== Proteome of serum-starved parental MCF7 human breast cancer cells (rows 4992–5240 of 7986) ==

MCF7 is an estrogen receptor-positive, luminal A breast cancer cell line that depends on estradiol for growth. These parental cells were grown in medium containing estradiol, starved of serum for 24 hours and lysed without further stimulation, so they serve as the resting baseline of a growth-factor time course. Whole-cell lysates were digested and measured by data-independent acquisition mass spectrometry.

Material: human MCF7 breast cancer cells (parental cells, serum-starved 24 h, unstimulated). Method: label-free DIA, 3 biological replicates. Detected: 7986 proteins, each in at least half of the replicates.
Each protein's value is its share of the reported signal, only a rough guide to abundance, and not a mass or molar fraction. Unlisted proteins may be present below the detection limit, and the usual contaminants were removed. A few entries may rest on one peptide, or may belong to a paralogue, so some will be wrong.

{"symbol": "BRD9", "description": "Bromodomain-containing protein 9", "share (ppm)": 9.4, "detected in": "3/3"}
{"symbol": "TAF6L", "description": "TAF6-like RNA polymerase II p300/CBP-associated factor-associated factor 65 kDa subunit 6L", "share (ppm)": 9.4, "detected in": "3/3"}
{"symbol": "PICK1", "description": "PRKCA-binding protein", "share (ppm)": 9.4, "detected in": "3/3"}
{"symbol": "FBXL15", "description": "F-box/LRR-repeat protein 15", "share (ppm)": 9.4, "detected in": "3/3"}
{"symbol": "ZBTB2", "description": "Zinc finger and BTB domain-containing protein 2", "share (ppm)": 9.4, "detected in": "3/3"}
{"symbol": "ABCB8", "description": "Mitochondrial potassium channel ATP-binding subunit", "share (ppm)": 9.4, "detected in": "3/3"}
{"symbol": "SLC35B1", "description": "Solute carrier family 35 member B1", "share (ppm)": 9.4, "detected in": "3/3"}
{"symbol": "MEA1", "description": "Male-enhanced antigen 1", "share (ppm)": 9.4, "detected in": "3/3"}
{"symbol": "TADA1", "description": "Transcriptional adapter 1", "share (ppm)": 9.4, "detected in": "3/3"}
{"symbol": "FZD6", "description": "Frizzled-6", "share (ppm)": 9.4, "detected in": "3/3"}
{"symbol": "MT-ND3", "description": "NADH-ubiquinone oxidoreductase chain 3", "share (ppm)": 9.4, "detected in": "3/3"}
{"symbol": "APPL2", "description": "DCC-interacting protein 13-beta", "share (ppm)": 9.4, "detected in": "3/3"}
{"symbol": "DHX35", "description": "Probable ATP-dependent RNA helicase DHX35", "share (ppm)": 9.4, "detected in": "3/3"}
{"symbol": "PDPK1", "description": "3-phosphoinositide-dependent protein kinase 1", "share (ppm)": 9.4, "detected in": "3/3"}
{"symbol": "RPS6KA4", "description": "Ribosomal protein S6 kinase alpha-4", "share (ppm)": 9.3, "detected in": "3/3"}
{"symbol": "PEX5", "description": "Peroxisomal targeting signal 1 receptor", "share (ppm)": 9.3, "detected in": "3/3"}
{"symbol": "ERBB2", "description": "Receptor tyrosine-protein kinase erbB-2", "share (ppm)": 9.3, "detected in": "3/3"}
{"symbol": "FABP3", "description": "Fatty acid-binding protein, heart", "share (ppm)": 9.3, "detected in": "3/3"}
{"symbol": "KIF22", "description": "Kinesin-like protein KIF22", "share (ppm)": 9.3, "detected in": "3/3"}
{"symbol": "NDUFAF5", "description": "Arginine-hydroxylase NDUFAF5, mitochondrial", "share (ppm)": 9.3, "detected in": "3/3"}
{"symbol": "KIF23", "description": "Kinesin-like protein KIF23", "share (ppm)": 9.3, "detected in": "3/3"}
{"symbol": "THADA", "description": "tRNA (32-2'-O)-methyltransferase regulator THADA", "share (ppm)": 9.3, "detected in": "3/3"}
{"symbol": "SLC66A3", "description": "Solute carrier family 66 member 3", "share (ppm)": 9.3, "detected in": "2/3"}
{"symbol": "ZBTB8OS", "description": "Protein archease", "share (ppm)": 9.3, "detected in": "3/3"}
{"symbol": "NCKIPSD", "description": "NCK-interacting protein with SH3 domain", "share (ppm)": 9.3, "detected in": "3/3"}
{"symbol": "ST8SIA4", "description": "CMP-N-acetylneuraminate-poly-alpha-2,8-sialyltransferase", "share (ppm)": 9.3, "detected in": "3/3"}
{"symbol": "MCUR1", "description": "Mitochondrial calcium uniporter regulator 1", "share (ppm)": 9.3, "detected in": "3/3"}
{"symbol": "IRF2BP2", "description": "Interferon regulatory factor 2-binding protein 2", "share (ppm)": 9.3, "detected in": "3/3"}
{"symbol": "FA2H", "description": "Fatty acid 2-hydroxylase", "share (ppm)": 9.3, "detected in": "3/3"}
{"symbol": "GTF2H5", "description": "General transcription factor IIH subunit 5", "share (ppm)": 9.2, "detected in": "3/3"}
{"symbol": "CDC25C", "description": "M-phase inducer phosphatase 3", "share (ppm)": 9.2, "detected in": "3/3"}
{"symbol": "RNF220", "description": "E3 ubiquitin-protein ligase RNF220", "share (ppm)": 9.2, "detected in": "3/3"}
{"symbol": "LONP2", "description": "Lon protease homolog 2, peroxisomal", "share (ppm)": 9.2, "detected in": "3/3"}
{"symbol": "CNST", "description": "Consortin", "share (ppm)": 9.2, "detected in": "3/3"}
{"symbol": "SAMD4B", "description": "Protein Smaug homolog 2", "share (ppm)": 9.2, "detected in": "3/3"}
{"symbol": "C6orf89", "description": "Bombesin receptor-activated protein C6orf89", "share (ppm)": 9.2, "detected in": "3/3"}
{"symbol": "RAI14", "description": "Ankycorbin", "share (ppm)": 9.2, "detected in": "3/3"}
{"symbol": "EP300", "description": "Histone acetyltransferase p300", "share (ppm)": 9.2, "detected in": "3/3"}
{"symbol": "SYF2", "description": "Pre-mRNA-splicing factor SYF2", "share (ppm)": 9.2, "detected in": "3/3"}
{"symbol": "ZFYVE16", "description": "Zinc finger FYVE domain-containing protein 16", "share (ppm)": 9.2, "detected in": "3/3"}
{"symbol": "MZT2B", "description": "Mitotic-spindle organizing protein 2B", "share (ppm)": 9.2, "detected in": "3/3"}
{"symbol": "ERCC4", "description": "DNA repair endonuclease XPF", "share (ppm)": 9.2, "detected in": "3/3"}
{"symbol": "RRAS", "description": "Ras-related protein R-Ras", "share (ppm)": 9.2, "detected in": "3/3"}
{"symbol": "RCOR3", "description": "REST corepressor 3", "share (ppm)": 9.2, "detected in": "3/3"}
{"symbol": "SIRT3", "description": "NAD-dependent protein deacetylase sirtuin-3, mitochondrial", "share (ppm)": 9.2, "detected in": "3/3"}
{"symbol": "SDR39U1", "description": "Epimerase family protein SDR39U1", "share (ppm)": 9.2, "detected in": "3/3"}
{"symbol": "ARHGEF7", "description": "Rho guanine nucleotide exchange factor 7", "share (ppm)": 9.2, "detected in": "3/3"}
{"symbol": "CGREF1", "description": "Cell growth regulator with EF hand domain protein 1", "share (ppm)": 9.2, "detected in": "3/3"}
{"symbol": "RPS6KA5", "description": "Ribosomal protein S6 kinase alpha-5", "share (ppm)": 9.2, "detected in": "3/3"}
{"symbol": "PGM5", "description": "Phosphoglucomutase-like protein 5", "share (ppm)": 9.2, "detected in": "3/3"}
{"symbol": "SNRPB", "description": "Small nuclear ribonucleoprotein-associated proteins B and B'", "share (ppm)": 9.2, "detected in": "3/3"}
{"symbol": "BCORL1", "description": "BCL-6 corepressor-like protein 1", "share (ppm)": 9.1, "detected in": "3/3"}
{"symbol": "PARD6A", "description": "Partitioning defective 6 homolog alpha", "share (ppm)": 9.1, "detected in": "3/3"}
{"symbol": "NUDT15", "description": "Nucleotide triphosphate diphosphatase NUDT15", "share (ppm)": 9.1, "detected in": "3/3"}
{"symbol": "UBE2L6", "description": "Ubiquitin/ISG15-conjugating enzyme E2 L6", "share (ppm)": 9.1, "detected in": "3/3"}
{"symbol": "STMN3", "description": "Stathmin-3", "share (ppm)": 9.1, "detected in": "3/3"}
{"symbol": "GPR89A/GPR89B", "description": "Golgi pH regulator A", "share (ppm)": 9.1, "detected in": "3/3"}
{"symbol": "GOLM2", "description": "Protein GOLM2", "share (ppm)": 9.1, "detected in": "3/3"}
{"symbol": "C15orf61", "description": "Uncharacterized protein C15orf61", "share (ppm)": 9.1, "detected in": "3/3"}
{"symbol": "WDR59", "description": "GATOR2 complex protein WDR59", "share (ppm)": 9.1, "detected in": "3/3"}
{"symbol": "UACA", "description": "Uveal autoantigen with coiled-coil domains and ankyrin repeats", "share (ppm)": 9.1, "detected in": "3/3"}
{"symbol": "IMPACT", "description": "Protein IMPACT", "share (ppm)": 9.1, "detected in": "3/3"}
{"symbol": "NKTR", "description": "NK-tumor recognition protein", "share (ppm)": 9.1, "detected in": "3/3"}
{"symbol": "DENND2D", "description": "DENN domain-containing protein 2D", "share (ppm)": 9.1, "detected in": "3/3"}
{"symbol": "HEXIM2", "description": "Protein HEXIM2", "share (ppm)": 9.1, "detected in": "3/3"}
{"symbol": "COQ8B", "description": "Atypical kinase COQ8B, mitochondrial", "share (ppm)": 9.1, "detected in": "3/3"}
{"symbol": "REPS1", "description": "RalBP1-associated Eps domain-containing protein 1", "share (ppm)": 9.1, "detected in": "3/3"}
{"symbol": "MIDEAS", "description": "Mitotic deacetylase-associated SANT domain protein", "share (ppm)": 9.1, "detected in": "3/3"}
{"symbol": "LIN9", "description": "Protein lin-9 homolog", "share (ppm)": 9.1, "detected in": "3/3"}
{"symbol": "ATG2B", "description": "Autophagy-related protein 2 homolog B", "share (ppm)": 9.1, "detected in": "3/3"}
{"symbol": "ZCRB1", "description": "Zinc finger CCHC-type and RNA-binding motif-containing protein 1", "share (ppm)": 9.1, "detected in": "3/3"}
{"symbol": "SMC6", "description": "Structural maintenance of chromosomes protein 6", "share (ppm)": 9.1, "detected in": "3/3"}
{"symbol": "DSN1", "description": "Kinetochore-associated protein DSN1 homolog", "share (ppm)": 9.1, "detected in": "3/3"}
{"symbol": "GTF2H1", "description": "General transcription factor IIH subunit 1", "share (ppm)": 9.1, "detected in": "3/3"}
{"symbol": "POLR3K", "description": "DNA-directed RNA polymerase III subunit RPC10", "share (ppm)": 9.1, "detected in": "3/3"}
{"symbol": "UNC93B1", "description": "Protein unc-93 homolog B1", "share (ppm)": 9, "detected in": "3/3"}
{"symbol": "RBBP8NL", "description": "RBBP8 N-terminal-like protein", "share (ppm)": 9, "detected in": "3/3"}
{"symbol": "ARMC9", "description": "LisH domain-containing protein ARMC9", "share (ppm)": 9, "detected in": "3/3"}
{"symbol": "RASSF2", "description": "Ras association domain-containing protein 2", "share (ppm)": 9, "detected in": "3/3"}
{"symbol": "SIKE1", "description": "Suppressor of IKBKE 1", "share (ppm)": 9, "detected in": "3/3"}
{"symbol": "TMEM126B", "description": "Complex I assembly factor TMEM126B, mitochondrial", "share (ppm)": 9, "detected in": "3/3"}
{"symbol": "NLRX1", "description": "NLR family member X1", "share (ppm)": 9, "detected in": "3/3"}
{"symbol": "IFT81", "description": "Intraflagellar transport protein 81 homolog", "share (ppm)": 9, "detected in": "3/3"}
{"symbol": "NAA38", "description": "N-alpha-acetyltransferase 38, NatC auxiliary subunit", "share (ppm)": 9, "detected in": "3/3"}
{"symbol": "UNC13D", "description": "Protein unc-13 homolog D", "share (ppm)": 9, "detected in": "3/3"}
{"symbol": "BAG4", "description": "BAG family molecular chaperone regulator 4", "share (ppm)": 9, "detected in": "3/3"}
{"symbol": "FARP2", "description": "FERM, ARHGEF and pleckstrin domain-containing protein 2", "share (ppm)": 9, "detected in": "3/3"}
{"symbol": "CLTCL1", "description": "Clathrin heavy chain 2", "share (ppm)": 9, "detected in": "3/3"}
{"symbol": "XXYLT1", "description": "Xyloside xylosyltransferase 1", "share (ppm)": 9, "detected in": "3/3"}
{"symbol": "BCL2", "description": "Apoptosis regulator Bcl-2", "share (ppm)": 9, "detected in": "3/3"}
{"symbol": "ACTMAP", "description": "Actin maturation protease", "share (ppm)": 9, "detected in": "3/3"}
{"symbol": "ANKLE2", "description": "Ankyrin repeat and LEM domain-containing protein 2", "share (ppm)": 9, "detected in": "3/3"}
{"symbol": "ATP6V1B1", "description": "V-type proton ATPase subunit B, kidney isoform", "share (ppm)": 9, "detected in": "3/3"}
{"symbol": "RANBP9", "description": "Ran-binding protein 9", "share (ppm)": 9, "detected in": "3/3"}
{"symbol": "DES", "description": "Desmin", "share (ppm)": 9, "detected in": "2/3"}
{"symbol": "C1orf50", "description": "Uncharacterized protein C1orf50", "share (ppm)": 9, "detected in": "3/3"}
{"symbol": "THAP12", "description": "52 kDa repressor of the inhibitor of the protein kinase", "share (ppm)": 9, "detected in": "3/3"}
{"symbol": "MTFMT", "description": "Methionyl-tRNA formyltransferase, mitochondrial", "share (ppm)": 8.9, "detected in": "3/3"}
{"symbol": "COQ3", "description": "Ubiquinone biosynthesis O-methyltransferase, mitochondrial", "share (ppm)": 8.9, "detected in": "3/3"}
{"symbol": "CDC42EP1", "description": "Cdc42 effector protein 1", "share (ppm)": 8.9, "detected in": "3/3"}
{"symbol": "BDH2", "description": "Dehydrogenase/reductase SDR family member 6", "share (ppm)": 8.9, "detected in": "3/3"}
{"symbol": "SUMF1", "description": "Formylglycine-generating enzyme", "share (ppm)": 8.9, "detected in": "3/3"}
{"symbol": "FAM174B", "description": "Membrane protein FAM174B", "share (ppm)": 8.9, "detected in": "3/3"}
{"symbol": "BNIP2", "description": "BCL2/adenovirus E1B 19 kDa protein-interacting protein 2", "share (ppm)": 8.9, "detected in": "3/3"}
{"symbol": "WDR74", "description": "WD repeat-containing protein 74", "share (ppm)": 8.9, "detected in": "3/3"}
{"symbol": "TNRC6B", "description": "Trinucleotide repeat-containing gene 6B protein", "share (ppm)": 8.9, "detected in": "3/3"}
{"symbol": "TRAPPC11", "description": "Trafficking protein particle complex subunit 11", "share (ppm)": 8.9, "detected in": "3/3"}
{"symbol": "TCEAL1", "description": "Transcription elongation factor A protein-like 1", "share (ppm)": 8.9, "detected in": "3/3"}
{"symbol": "ZSWIM8", "description": "Zinc finger SWIM domain-containing protein 8", "share (ppm)": 8.9, "detected in": "3/3"}
{"symbol": "TARBP1", "description": "tRNA (guanosine(18)-2'-O)-methyltransferase TARBP1", "share (ppm)": 8.9, "detected in": "3/3"}
{"symbol": "ZC3H7B", "description": "Zinc finger CCCH domain-containing protein 7B", "share (ppm)": 8.9, "detected in": "3/3"}
{"symbol": "SOS1", "description": "Son of sevenless homolog 1", "share (ppm)": 8.9, "detected in": "3/3"}
{"symbol": "MAD2L1BP", "description": "MAD2L1-binding protein", "share (ppm)": 8.9, "detected in": "3/3"}
{"symbol": "BCR", "description": "Breakpoint cluster region protein", "share (ppm)": 8.9, "detected in": "3/3"}
{"symbol": "MMADHC", "description": "Cobalamin trafficking protein CblD", "share (ppm)": 8.9, "detected in": "3/3"}
{"symbol": "DOLPP1", "description": "Dolichyldiphosphatase 1", "share (ppm)": 8.9, "detected in": "3/3"}
{"symbol": "STARD13", "description": "StAR-related lipid transfer protein 13", "share (ppm)": 8.8, "detected in": "3/3"}
{"symbol": "HECTD1", "description": "E3 ubiquitin-protein ligase HECTD1", "share (ppm)": 8.8, "detected in": "3/3"}
{"symbol": "SCRN3", "description": "Secernin-3", "share (ppm)": 8.8, "detected in": "3/3"}
{"symbol": "FIBP", "description": "Acidic fibroblast growth factor intracellular-binding protein", "share (ppm)": 8.8, "detected in": "3/3"}
{"symbol": "SPEN", "description": "Msx2-interacting protein", "share (ppm)": 8.8, "detected in": "3/3"}
{"symbol": "TACC3", "description": "Transforming acidic coiled-coil-containing protein 3", "share (ppm)": 8.8, "detected in": "3/3"}
{"symbol": "DGCR8", "description": "Microprocessor complex subunit DGCR8", "share (ppm)": 8.8, "detected in": "3/3"}
{"symbol": "DCP1A", "description": "mRNA-decapping enzyme 1A", "share (ppm)": 8.8, "detected in": "3/3"}
{"symbol": "UBE3B", "description": "Ubiquitin-protein ligase E3B", "share (ppm)": 8.8, "detected in": "3/3"}
{"symbol": "ARL14EP", "description": "ARL14 effector protein", "share (ppm)": 8.8, "detected in": "3/3"}
{"symbol": "RCCD1", "description": "RCC1 domain-containing protein 1", "share (ppm)": 8.8, "detected in": "3/3"}
{"symbol": "AKAP17A", "description": "A-kinase anchor protein 17A", "share (ppm)": 8.8, "detected in": "3/3"}
{"symbol": "MINK1", "description": "Misshapen-like kinase 1", "share (ppm)": 8.8, "detected in": "3/3"}
{"symbol": "DENND4C", "description": "DENN domain-containing protein 4C", "share (ppm)": 8.8, "detected in": "3/3"}
{"symbol": "DYNC2I2", "description": "Cytoplasmic dynein 2 intermediate chain 2", "share (ppm)": 8.8, "detected in": "3/3"}
{"symbol": "UBAP1", "description": "Ubiquitin-associated protein 1", "share (ppm)": 8.8, "detected in": "3/3"}
{"symbol": "VEZF1", "description": "Vascular endothelial zinc finger 1", "share (ppm)": 8.8, "detected in": "3/3"}
{"symbol": "CYREN", "description": "Cell cycle regulator of non-homologous end joining", "share (ppm)": 8.8, "detected in": "3/3"}
{"symbol": "SRGAP1", "description": "SLIT-ROBO Rho GTPase-activating protein 1", "share (ppm)": 8.8, "detected in": "3/3"}
{"symbol": "IGFBP5", "description": "Insulin-like growth factor-binding protein 5", "share (ppm)": 8.8, "detected in": "3/3"}
{"symbol": "SDF2", "description": "Stromal cell-derived factor 2", "share (ppm)": 8.8, "detected in": "3/3"}
{"symbol": "UPRT", "description": "Uracil phosphoribosyltransferase homolog", "share (ppm)": 8.7, "detected in": "3/3"}
{"symbol": "KHNYN", "description": "Protein KHNYN", "share (ppm)": 8.7, "detected in": "3/3"}
{"symbol": "ELF2", "description": "ETS-related transcription factor Elf-2", "share (ppm)": 8.7, "detected in": "3/3"}
{"symbol": "METTL17", "description": "Ribosome assembly protein METTL17, mitochondrial", "share (ppm)": 8.7, "detected in": "3/3"}
{"symbol": "RAB43", "description": "Ras-related protein Rab-43", "share (ppm)": 8.7, "detected in": "3/3"}
{"symbol": "MAZ", "description": "Myc-associated zinc finger protein", "share (ppm)": 8.7, "detected in": "3/3"}
{"symbol": "SNX11", "description": "Sorting nexin-11", "share (ppm)": 8.7, "detected in": "3/3"}
{"symbol": "PPP1R11", "description": "E3 ubiquitin-protein ligase PPP1R11", "share (ppm)": 8.7, "detected in": "3/3"}
{"symbol": "SNX9", "description": "Sorting nexin-9", "share (ppm)": 8.7, "detected in": "3/3"}
{"symbol": "SIRT2", "description": "NAD-dependent protein deacetylase sirtuin-2", "share (ppm)": 8.7, "detected in": "3/3"}
{"symbol": "PRSS8", "description": "Prostasin", "share (ppm)": 8.7, "detected in": "3/3"}
{"symbol": "BRD7", "description": "Bromodomain-containing protein 7", "share (ppm)": 8.7, "detected in": "3/3"}
{"symbol": "ZFYVE26", "description": "Zinc finger FYVE domain-containing protein 26", "share (ppm)": 8.7, "detected in": "3/3"}
{"symbol": "MALSU1", "description": "Mitochondrial assembly of ribosomal large subunit protein 1", "share (ppm)": 8.7, "detected in": "3/3"}
{"symbol": "AGO1", "description": "Protein argonaute-1", "share (ppm)": 8.7, "detected in": "3/3"}
{"symbol": "CEP131", "description": "Centrosomal protein of 131 kDa", "share (ppm)": 8.7, "detected in": "3/3"}
{"symbol": "LPIN1", "description": "Phosphatidate phosphatase LPIN1", "share (ppm)": 8.7, "detected in": "3/3"}
{"symbol": "SKA1", "description": "SKA complex subunit 1", "share (ppm)": 8.7, "detected in": "3/3"}
{"symbol": "EBAG9", "description": "Receptor-binding cancer antigen expressed on SiSo cells", "share (ppm)": 8.7, "detected in": "3/3"}
{"symbol": "SUFU", "description": "Suppressor of fused homolog", "share (ppm)": 8.6, "detected in": "3/3"}
{"symbol": "NF2", "description": "Merlin", "share (ppm)": 8.6, "detected in": "3/3"}
{"symbol": "LRRC42", "description": "Leucine-rich repeat-containing protein 42", "share (ppm)": 8.6, "detected in": "3/3"}
{"symbol": "TOPBP1", "description": "DNA topoisomerase 2-binding protein 1", "share (ppm)": 8.6, "detected in": "3/3"}
{"symbol": "TCTN3", "description": "Tectonic-3", "share (ppm)": 8.6, "detected in": "3/3"}
{"symbol": "CDK8", "description": "Cyclin-dependent kinase 8", "share (ppm)": 8.6, "detected in": "3/3"}
{"symbol": "DSCC1", "description": "Sister chromatid cohesion protein DCC1", "share (ppm)": 8.6, "detected in": "3/3"}
{"symbol": "NR2C2", "description": "Nuclear receptor subfamily 2 group C member 2", "share (ppm)": 8.6, "detected in": "3/3"}
{"symbol": "ATE1", "description": "Arginyl-tRNA--protein transferase 1", "share (ppm)": 8.6, "detected in": "3/3"}
{"symbol": "ZC3H13", "description": "Zinc finger CCCH domain-containing protein 13", "share (ppm)": 8.6, "detected in": "3/3"}
{"symbol": "SELENOO", "description": "Protein adenylyltransferase SelO, mitochondrial", "share (ppm)": 8.6, "detected in": "3/3"}
{"symbol": "TBX2", "description": "T-box transcription factor TBX2", "share (ppm)": 8.6, "detected in": "3/3"}
{"symbol": "TAGLN", "description": "Transgelin", "share (ppm)": 8.6, "detected in": "3/3"}
{"symbol": "NTAQ1", "description": "Protein N-terminal glutamine amidohydrolase", "share (ppm)": 8.6, "detected in": "3/3"}
{"symbol": "BORCS6", "description": "BLOC-1-related complex subunit 6", "share (ppm)": 8.6, "detected in": "3/3"}
{"symbol": "EP400", "description": "E1A-binding protein p400", "share (ppm)": 8.6, "detected in": "3/3"}
{"symbol": "LTV1", "description": "Protein LTV1 homolog", "share (ppm)": 8.6, "detected in": "3/3"}
{"symbol": "CDCA3", "description": "Cell division cycle-associated protein 3", "share (ppm)": 8.6, "detected in": "3/3"}
{"symbol": "CHD6", "description": "Chromodomain-helicase-DNA-binding protein 6", "share (ppm)": 8.6, "detected in": "3/3"}
{"symbol": "RELL1", "description": "RELT-like protein 1", "share (ppm)": 8.6, "detected in": "3/3"}
{"symbol": "BRD3", "description": "Bromodomain-containing protein 3", "share (ppm)": 8.6, "detected in": "3/3"}
{"symbol": "POLE2", "description": "DNA polymerase epsilon subunit 2", "share (ppm)": 8.6, "detected in": "3/3"}
{"symbol": "KCTD1", "description": "BTB/POZ domain-containing protein KCTD1", "share (ppm)": 8.6, "detected in": "3/3"}
{"symbol": "PHF8", "description": "Histone lysine demethylase PHF8", "share (ppm)": 8.6, "detected in": "3/3"}
{"symbol": "EIF1B", "description": "Eukaryotic translation initiation factor 1b", "share (ppm)": 8.6, "detected in": "3/3"}
{"symbol": "CDK13", "description": "Cyclin-dependent kinase 13", "share (ppm)": 8.6, "detected in": "3/3"}
{"symbol": "SNX18", "description": "Sorting nexin-18", "share (ppm)": 8.6, "detected in": "3/3"}
{"symbol": "RALGAPA1", "description": "Ral GTPase-activating protein subunit alpha-1", "share (ppm)": 8.6, "detected in": "3/3"}
{"symbol": "REXO4", "description": "RNA exonuclease 4", "share (ppm)": 8.5, "detected in": "3/3"}
{"symbol": "DLGAP5", "description": "Disks large-associated protein 5", "share (ppm)": 8.5, "detected in": "3/3"}
{"symbol": "POLR1H", "description": "DNA-directed RNA polymerase I subunit RPA12", "share (ppm)": 8.5, "detected in": "3/3"}
{"symbol": "POLD4", "description": "DNA polymerase delta subunit 4", "share (ppm)": 8.5, "detected in": "3/3"}
{"symbol": "TRIM36", "description": "E3 ubiquitin-protein ligase TRIM36", "share (ppm)": 8.5, "detected in": "3/3"}
{"symbol": "APBB2", "description": "Amyloid beta precursor protein binding family B member 2", "share (ppm)": 8.5, "detected in": "3/3"}
{"symbol": "CNOT11", "description": "CCR4-NOT transcription complex subunit 11", "share (ppm)": 8.5, "detected in": "3/3"}
{"symbol": "DOP1B", "description": "Protein DOP1B", "share (ppm)": 8.5, "detected in": "3/3"}
{"symbol": "BCL9L", "description": "B-cell CLL/lymphoma 9-like protein", "share (ppm)": 8.5, "detected in": "3/3"}
{"symbol": "GATB", "description": "Glutamyl-tRNA(Gln) amidotransferase subunit B, mitochondrial", "share (ppm)": 8.5, "detected in": "3/3"}
{"symbol": "TTPAL", "description": "Alpha-tocopherol transfer protein-like", "share (ppm)": 8.5, "detected in": "3/3"}
{"symbol": "ILRUN", "description": "Protein ILRUN", "share (ppm)": 8.5, "detected in": "3/3"}
{"symbol": "RTL8A", "description": "Retrotransposon Gag-like protein 8A", "share (ppm)": 8.5, "detected in": "3/3"}
{"symbol": "LACTB", "description": "Serine beta-lactamase-like protein LACTB, mitochondrial", "share (ppm)": 8.5, "detected in": "3/3"}
{"symbol": "OGFOD2", "description": "2-oxoglutarate and iron-dependent oxygenase domain-containing protein 2", "share (ppm)": 8.5, "detected in": "3/3"}
{"symbol": "KCTD9", "description": "BTB/POZ domain-containing protein KCTD9", "share (ppm)": 8.5, "detected in": "3/3"}
{"symbol": "DDR1", "description": "Epithelial discoidin domain-containing receptor 1", "share (ppm)": 8.5, "detected in": "3/3"}
{"symbol": "GEN1", "description": "Flap endonuclease GEN homolog 1", "share (ppm)": 8.5, "detected in": "3/3"}
{"symbol": "MORC3", "description": "MORC family CW-type zinc finger protein 3", "share (ppm)": 8.5, "detected in": "3/3"}
{"symbol": "UNK", "description": "RING finger protein unkempt homolog", "share (ppm)": 8.5, "detected in": "3/3"}
{"symbol": "PAN2", "description": "PAN2-PAN3 deadenylation complex catalytic subunit PAN2", "share (ppm)": 8.4, "detected in": "3/3"}
{"symbol": "PAN3", "description": "PAN2-PAN3 deadenylation complex subunit PAN3", "share (ppm)": 8.4, "detected in": "3/3"}
{"symbol": "CDCA5", "description": "Sororin", "share (ppm)": 8.4, "detected in": "3/3"}
{"symbol": "CRTC1", "description": "CREB-regulated transcription coactivator 1", "share (ppm)": 8.4, "detected in": "3/3"}
{"symbol": "NUF2", "description": "Kinetochore protein Nuf2", "share (ppm)": 8.4, "detected in": "3/3"}
{"symbol": "SLC27A2", "description": "Long-chain fatty acid transport protein 2", "share (ppm)": 8.4, "detected in": "3/3"}
{"symbol": "ANKRD54", "description": "Ankyrin repeat domain-containing protein 54", "share (ppm)": 8.4, "detected in": "3/3"}
{"symbol": "WASHC2C", "description": "WASH complex subunit 2C", "share (ppm)": 8.4, "detected in": "3/3"}
{"symbol": "ERF", "description": "ETS domain-containing transcription factor ERF", "share (ppm)": 8.4, "detected in": "3/3"}
{"symbol": "RRAS2", "description": "Ras-related protein R-Ras2", "share (ppm)": 8.4, "detected in": "3/3"}
{"symbol": "PRKACB", "description": "cAMP-dependent protein kinase catalytic subunit beta", "share (ppm)": 8.4, "detected in": "3/3"}
{"symbol": "PDE4DIP", "description": "Myomegalin", "share (ppm)": 8.4, "detected in": "3/3"}
{"symbol": "RAF1", "description": "RAF proto-oncogene serine/threonine-protein kinase", "share (ppm)": 8.4, "detected in": "3/3"}
{"symbol": "ITGB5", "description": "Integrin beta-5", "share (ppm)": 8.4, "detected in": "3/3"}
{"symbol": "MICAL3", "description": "[F-actin]-monooxygenase MICAL3", "share (ppm)": 8.4, "detected in": "3/3"}
{"symbol": "RREB1", "description": "Ras-responsive element-binding protein 1", "share (ppm)": 8.4, "detected in": "3/3"}
{"symbol": "HELZ2", "description": "3'-5' exoribonuclease HELZ2", "share (ppm)": 8.4, "detected in": "3/3"}
{"symbol": "TRMU", "description": "Mitochondrial tRNA-specific 2-thiouridylase 1", "share (ppm)": 8.4, "detected in": "3/3"}
{"symbol": "FHL1", "description": "Four and a half LIM domains protein 1", "share (ppm)": 8.4, "detected in": "3/3"}
{"symbol": "HERC1", "description": "Probable E3 ubiquitin-protein ligase HERC1", "share (ppm)": 8.4, "detected in": "3/3"}
{"symbol": "LENG1", "description": "Leukocyte receptor cluster member 1", "share (ppm)": 8.4, "detected in": "3/3"}
{"symbol": "NAXD", "description": "ATP-dependent (S)-NAD(P)H-hydrate dehydratase", "share (ppm)": 8.4, "detected in": "3/3"}
{"symbol": "AURKB", "description": "Aurora kinase B", "share (ppm)": 8.3, "detected in": "3/3"}
{"symbol": "RBM4B", "description": "RNA-binding protein 4B", "share (ppm)": 8.3, "detected in": "3/3"}
{"symbol": "DPH6", "description": "Diphthine--ammonia ligase", "share (ppm)": 8.3, "detected in": "3/3"}
{"symbol": "SORL1", "description": "Sortilin-related receptor", "share (ppm)": 8.3, "detected in": "3/3"}
{"symbol": "ATOH8", "description": "Transcription factor ATOH8", "share (ppm)": 8.3, "detected in": "3/3"}
{"symbol": "PTDSS2", "description": "Phosphatidylserine synthase 2", "share (ppm)": 8.3, "detected in": "3/3"}
{"symbol": "MAEA", "description": "E3 ubiquitin-protein transferase MAEA", "share (ppm)": 8.3, "detected in": "3/3"}
{"symbol": "GXYLT1", "description": "Glucoside xylosyltransferase 1", "share (ppm)": 8.3, "detected in": "3/3"}
{"symbol": "TRIO", "description": "Triple functional domain protein", "share (ppm)": 8.3, "detected in": "3/3"}
{"symbol": "PISD", "description": "Phosphatidylserine decarboxylase proenzyme, mitochondrial", "share (ppm)": 8.3, "detected in": "3/3"}
{"symbol": "CLDN7", "description": "Claudin-7", "share (ppm)": 8.3, "detected in": "3/3"}
{"symbol": "TOR2A", "description": "Torsin-2A", "share (ppm)": 8.3, "detected in": "3/3"}
{"symbol": "FAM169A", "description": "Soluble lamin-associated protein of 75 kDa", "share (ppm)": 8.3, "detected in": "3/3"}
{"symbol": "ORMDL2", "description": "ORM1-like protein 2", "share (ppm)": 8.3, "detected in": "3/3"}
{"symbol": "TTC33", "description": "Tetratricopeptide repeat protein 33", "share (ppm)": 8.3, "detected in": "3/3"}
{"symbol": "CIT", "description": "Citron Rho-interacting kinase", "share (ppm)": 8.2, "detected in": "3/3"}
{"symbol": "ANKRD50", "description": "Ankyrin repeat domain-containing protein 50", "share (ppm)": 8.2, "detected in": "3/3"}
{"symbol": "NR2F6", "description": "Nuclear receptor subfamily 2 group F member 6", "share (ppm)": 8.2, "detected in": "3/3"}
{"symbol": "R3HDM1", "description": "R3H domain-containing protein 1", "share (ppm)": 8.2, "detected in": "3/3"}
{"symbol": "KIF1B", "description": "Kinesin-like protein KIF1B", "share (ppm)": 8.2, "detected in": "3/3"}
{"symbol": "PDZK1P1", "description": "Putative PDZ domain-containing protein PDZK1P1", "share (ppm)": 8.2, "detected in": "2/3"}
{"symbol": "MPRIP", "description": "Myosin phosphatase Rho-interacting protein", "share (ppm)": 8.2, "detected in": "3/3"}
{"symbol": "KDM4A", "description": "Lysine-specific demethylase 4A", "share (ppm)": 8.2, "detected in": "3/3"}